== Membrane proteins of a Crohn's disease-associated adherent-invasive Escherichia coli strain [1-268 of 536] ==

This page covers a clinical isolate of adherent-invasive E. coli (AIEC), a group of strains that can attach to and invade gut epithelial cells and that are linked to Crohn's disease. The bacteria were taken before co-culture or recovered from Caco-2 intestinal cells after adhesion-invasion or invasion assays. In each case they were regrown in LB to log phase. Membranes were isolated by carbonate extraction and ultracentrifugation, and the three conditions are combined.

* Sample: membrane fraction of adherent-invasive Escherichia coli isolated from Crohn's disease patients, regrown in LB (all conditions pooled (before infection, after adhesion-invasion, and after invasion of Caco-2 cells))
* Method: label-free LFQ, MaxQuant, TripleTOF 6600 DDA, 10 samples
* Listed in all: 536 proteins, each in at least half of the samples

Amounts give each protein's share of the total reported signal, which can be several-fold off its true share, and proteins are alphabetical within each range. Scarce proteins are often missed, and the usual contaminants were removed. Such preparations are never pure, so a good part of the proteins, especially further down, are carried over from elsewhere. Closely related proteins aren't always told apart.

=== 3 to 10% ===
Gene or accession	Protein
KZO60655.1	elongation factor Tu, partial
KZO63529.1	membrane protein

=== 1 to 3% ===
Id	Protein
KZO60813.1	30S ribosomal protein S3
KZO60830.1	ATP synthase F0F1 subunit beta
KZO60832.1	ATP F0F1 synthase subunit alpha
KZO61213.1	elongation factor G
KZO61963.1	pyruvate dehydrogenase
KZO62169.1	enolase
KZO63100.1	pyruvate formate-lyase
KZO63346.1	glyceraldehyde-3-phosphate dehydrogenase
KZO63824.1	acetaldehyde dehydrogenase

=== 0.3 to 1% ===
Gene or accession	Description
KZO60795.1	DNA-directed RNA polymerase subunit alpha
KZO60796.1	30S ribosomal protein S4
KZO60798.1	30S ribosomal protein S13
KZO60801.1	50S ribosomal protein L15
KZO60803.1	30S ribosomal protein S5
KZO60807.1	50S ribosomal protein L5
KZO60809.1	50S ribosomal protein L14
KZO60815.1	50S ribosomal protein L2
KZO60817.1	50S ribosomal protein L4
KZO60818.1	50S ribosomal protein L3
KZO60819.1	30S ribosomal protein S10
KZO60831.1	ATP F0F1 synthase subunit gamma
KZO60856.1	DNA-binding protein
KZO60866.1	DNA-directed RNA polymerase subunit beta
KZO60868.1	50S ribosomal protein L10
KZO60869.1	50S ribosomal protein L1
KZO60870.1	50S ribosomal protein L11
KZO61160.1	aminoacyl-histidine dipeptidase
KZO61214.1	30S ribosomal protein S7
KZO61230.1	Crp/Fnr family transcriptional regulator
KZO61332.1	cysteine desulfhydrase
KZO61477.1	glycyl-tRNA synthetase
KZO61545.1	ATP-dependent protease ATP-binding subunit HslU
KZO61609.1	membrane protein
KZO61660.1	glycerol-3-phosphate ABC transporter substrate-binding protein
KZO61719.1	acetyl-CoA carboxylase
KZO61731.1	malate dehydrogenase
KZO61736.1	30S ribosomal protein S9
KZO61776.1	ATP-dependent metalloprotease
KZO61859.1	phosphopentomutase
KZO61866.1	ABC transporter ATP-binding protein
KZO61890.1	molecular chaperone DnaK
KZO61948.1	cell division protein FtsZ
KZO61964.1	dihydrolipoamide dehydrogenase
KZO61966.1	bifunctional aconitate hydratase 2/2-methylisocitrate dehydratase
KZO62006.1	30S ribosomal protein S2
KZO62007.1	elongation factor Ts
KZO62032.1	DL-methionine transporter substrate-binding subunit
KZO62090.1	peptidoglycan-binding protein
KZO62422.1	cysteine synthase
KZO62482.1	phosphate acetyltransferase
KZO62493.1	NADH:ubiquinone oxidoreductase
KZO62710.1	aspartate ammonia-lyase
KZO62714.1	molecular chaperone GroEL
KZO62743.1	adenylosuccinate synthetase
KZO62769.1	50S ribosomal protein L9
KZO63059.1	phosphoglycerate kinase
KZO63060.1	fructose-bisphosphate aldolase
KZO63106.1	30S ribosomal protein S1
KZO63369.1	transcriptional regulator
KZO63401.1	phosphoenolpyruvate synthase
KZO63421.1	murein lipoprotein
KZO63852.1	aconitate hydratase
KZO63865.1	enoyl-ACP reductase
KZO64002.1	antiporter
KZO64014.1	ribose-phosphate pyrophosphokinase
KZO64137.1	preprotein translocase subunit YajC
KZO64164.1	trigger factor
KZO64166.1	DNA-binding protein
KZO64179.1	hypothetical protein AAW06_00785
KZO64196.1	heat shock protein 90
KZO64273.1	alkyl hydroperoxide reductase
KZO64350.1	succinate dehydrogenase
KZO64351.1	succinate dehydrogenase
KZO64352.1	2-oxoglutarate dehydrogenase
KZO64353.1	succinyl-CoA synthetase subunit beta
KZO64362.1	peptidoglycan-associated outer membrane lipoprotein

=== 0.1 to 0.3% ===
Id	Protein name
KZO60762.1	isocitrate lyase
KZO60771.1	glucose-6-phosphate isomerase
KZO60794.1	50S ribosomal protein L17
KZO60805.1	30S ribosomal protein S8
KZO60810.1	30S ribosomal protein S17
KZO60812.1	50S ribosomal protein L16
KZO60827.1	glucosamine--fructose-6-phosphate aminotransferase
KZO60867.1	50S ribosomal protein L7/L12
KZO61083.1	seryl-tRNA synthetase
KZO61093.1	Clp protease ClpX
KZO61116.1	ubiquinone biosynthesis methyltransferase UbiE
KZO61269.1	osmolarity response regulator
KZO61325.1	DNA gyrase subunit B
KZO61338.1	transcriptional regulator PhoU
KZO61339.1	phosphate ABC transporter ATP-binding protein
KZO61342.1	phosphate ABC transporter substrate-binding protein
KZO61392.1	50S ribosomal protein L28
KZO61482.1	membrane protein
KZO61536.1	triosephosphate isomerase
KZO61598.1	multidrug transporter
KZO61600.1	acid-resistance protein
KZO61601.1	acid-resistance protein
KZO61663.1	glycerol-3-phosphate transporter ATP-binding subunit
KZO61668.1	transcriptional regulator
KZO61677.1	glycogen synthase
KZO61724.1	rod shape-determining protein MreB
KZO61735.1	50S ribosomal protein L13
KZO61737.1	stringent starvation protein A
KZO61758.1	sugar ABC transporter ATP-binding protein
KZO61771.1	50S ribosomal protein L21
KZO61858.1	thymidine phosphorylase
KZO61876.1	TorR family transcriptional regulator
KZO61885.1	transaldolase
KZO61891.1	molecular chaperone DnaJ
KZO61895.1	isoleucine--tRNA ligase
KZO62002.1	serine endoprotease
KZO62013.1	outer membrane protein assembly protein YaeT
KZO62020.1	acetyl-CoA carboxylase subunit alpha
KZO62030.1	proline--tRNA ligase
KZO62036.1	aspartate kinase
KZO62058.1	membrane biogenesis protein
KZO62065.1	50S ribosomal protein L19
KZO62070.1	heat shock protein GrpE
KZO62113.1	S-ribosylhomocysteinase
KZO62117.1	alanyl-tRNA synthetase
KZO62248.1	lysine--tRNA ligase
KZO62256.1	global regulator
KZO62276.1	mechanosensitive ion channel protein MscS
KZO62305.1	autonomous glycyl radical cofactor GrcA
KZO62314.1	elongation factor 4
KZO62318.1	pyridoxine 5-phosphate synthase
KZO62331.1	serine hydroxymethyltransferase
KZO62352.1	nucleoside diphosphate kinase
KZO62361.1	GMP synthase
KZO62419.1	PTS system glucose-specific transporter subunit IIA
KZO62420.1	phosphoenolpyruvate-protein phosphotransferase
KZO62430.1	glutamyl-tRNA ligase
KZO62461.1	3-oxoacyl-ACP synthase
KZO62483.1	acetate kinase
KZO62494.1	NADH dehydrogenase
KZO62505.1	protein ElaB
KZO62533.1	DNA gyrase subunit A
KZO62666.1	acetyl-CoA synthetase
KZO62713.1	molecular chaperone GroES
KZO62728.1	fumarate reductase
KZO62740.1	cell division protein FtsH
KZO62741.1	cell division protein FtsH
KZO62745.1	exoribonuclease R
KZO62766.1	30S ribosomal protein S6
KZO62820.1	transcription elongation factor NusA
KZO62821.1	translation initiation factor IF-2
KZO62825.1	polynucleotide phosphorylase/polyadenylase
KZO62910.1	heptose 1-phosphate adenyltransferase
KZO62953.1	oxidoreductase
KZO63118.1	aromatic amino acid aminotransferase
KZO63121.1	aminopeptidase N
KZO63174.1	NAD(P)H:quinone oxidoreductase
KZO63176.1	transcriptional regulator
KZO63227.1	3-ketoacyl-ACP reductase
KZO63238.1	hypothetical protein AAW06_06545
KZO63278.1	pyruvate kinase
KZO63312.1	PTS mannose transporter subunit IIAB
KZO63342.1	serine/threonine protein kinase
KZO63343.1	MltA-interacting protein MipA
KZO63389.1	50S ribosomal protein L20
KZO63392.1	phenylalanine--tRNA ligase
KZO63422.1	pyruvate kinase
KZO63440.1	glutaredoxin
KZO63450.1	membrane protein
KZO63453.1	tyrosyl-tRNA synthetase
KZO63472.1	fumarate hydratase
KZO63613.1	fructose-bisphosphate aldolase
KZO63662.1	6-phosphogluconate dehydrogenase
KZO63667.1	imidazoleglycerol-phosphate dehydratase
KZO63762.1	trehalose-6-phosphate synthase
KZO63799.1	GTP-binding protein
KZO63808.1	2-dehydro-3-deoxyphosphooctonate aldolase
KZO63822.1	UTP--glucose-1-phosphate uridylyltransferase
KZO63878.1	phage shock protein
KZO63884.1	peroxidase
KZO63891.1	universal stress protein UspE
KZO63944.1	universal stress protein F
KZO64142.1	nucleoside-specific channel-forming protein Tsx
KZO64161.1	hypothetical protein AAW06_00685
KZO64165.1	Clp protease ClpX
KZO64186.1	multidrug transporter
KZO64274.1	alkyl hydroperoxide reductase
KZO64299.1	leucine--tRNA ligase
KZO64328.1	phosphoglucomutase
KZO64355.1	cytochrome d terminal oxidase subunit 1
KZO64368.1	phosphoglyceromutase
KZO64369.1	galactokinase
KZO64371.1	UDP-galactose-4-epimerase
KZO64414.1	glutamine ABC transporter substrate-bindnig protein
KZO64415.1	DNA starvation/stationary phase protection protein Dps
KZO64478.1	adenylate kinase
KZO64485.1	peptidase M15

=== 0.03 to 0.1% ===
Gene or accession	Name
KZO60797.1	30S ribosomal protein S11
KZO60808.1	50S ribosomal protein L24
KZO60811.1	50S ribosomal protein L29
KZO60814.1	30S ribosomal protein S19
KZO60871.1	transcription antiterminator NusG
KZO61118.1	uridine phosphorylase
KZO61140.1	uroporphyrin-III methyltransferase
KZO61215.1	30S ribosomal protein S12
KZO61249.1	tryptophanyl-tRNA synthetase
KZO61409.1	L-threonine 3-dehydrogenase
KZO61416.1	preprotein translocase subunit SecB
KZO61443.1	GTP-binding protein TypA
KZO61519.1	aldehyde dehydrogenase
KZO61533.1	6-phosphofructokinase
KZO61577.1	pyridine nucleotide transhydrogenase
KZO61597.1	multidrug transporter
KZO61639.1	hypothetical protein AAW06_16700
KZO61664.1	glycerophosphodiester phosphodiesterase
KZO61687.1	Fe/S biogenesis protein NfuA
KZO61828.1	hypothetical protein AAW06_15825
KZO61977.1	pantoate--beta-alanine ligase
KZO62014.1	molecular chaperone
KZO62068.1	30S ribosomal protein S16
KZO62181.1	LOG family protein
KZO62355.1	histidine--tRNA ligase
KZO62357.1	membrane biogenesis protein
KZO62379.1	phosphoribosylaminoimidazole-succinocarboxamide synthase
KZO62390.1	transaldolase
KZO62496.1	NADH dehydrogenase
KZO62508.1	dihydroxynaphthoic acid synthetase
KZO62579.1	50S ribosomal protein L25
KZO62727.1	fumarate reductase
KZO62768.1	30S ribosomal protein S18
KZO62815.1	hypothetical protein AAW06_09375
KZO62824.1	30S ribosomal protein S15
KZO62897.1	RNA polymerase sigma factor RpoD
KZO62945.1	2,5-diketo-D-gluconic acid reductase
KZO63031.1	L-asparaginase II
KZO63043.1	arginine decarboxylase
KZO63099.1	pyruvate formate lyase-activating enzyme 1
KZO63104.1	3-phosphoserine/phosphohydroxythreonine aminotransferase
KZO63155.1	hydrogenase
KZO63220.1	ribonuclease E
KZO63228.1	acyl carrier protein
KZO63257.1	transcriptional regulator
KZO63258.1	adenylosuccinate lyase
KZO63270.1	cell division inhibitor MinD
KZO63310.1	PTS mannose transporter subunit IID
KZO63368.1	NAD synthetase
KZO63387.1	translation initiation factor IF-3
KZO63391.1	phenylalanyl-tRNA synthetase
KZO63400.1	PEP synthetase regulatory protein
KZO63454.1	glutathione S-transferase
KZO63471.1	hypothetical protein AAW06_08030
KZO63481.1	pyridine nucleotide transhydrogenase
KZO63500.1	malonic semialdehyde reductase
KZO63597.1	methionine--tRNA ligase
KZO63781.1	aspartyl-tRNA synthetase
KZO63796.1	dihydroxyacetone kinase
KZO63817.1	nitrate reductase
KZO63823.1	transcriptional regulator
KZO64119.1	D-alanine--D-alanine ligase
KZO64131.1	transcriptional regulator PhoB
KZO64147.1	transcription antiterminator NusB
KZO64159.1	cytochrome o ubiquinol oxidase subunit II
KZO64168.1	molecular chaperone
KZO64238.1	peptidylprolyl isomerase
KZO64275.1	universal stress protein UspG
KZO64293.1	D-alanyl-D-alanine carboxypeptidase
KZO64314.1	nucleoside triphosphate hydrolase
KZO64463.1	arginine ABC transporter ATP-binding protein
KZO64464.1	lipoprotein
lacZ	Beta-galactosidase

Besides an abundant protein annotated only as membrane protein, the list is rich in central-metabolism enzymes. These include pyruvate formate-lyase, acetaldehyde dehydrogenase, enolase, glyceraldehyde-3-phosphate dehydrogenase and TCA-cycle enzymes, alongside elongation factors and ribosomal proteins. Such soluble proteins are typical carry-over in crude carbonate membrane preparations, so the list should not be read as purely integral membrane content.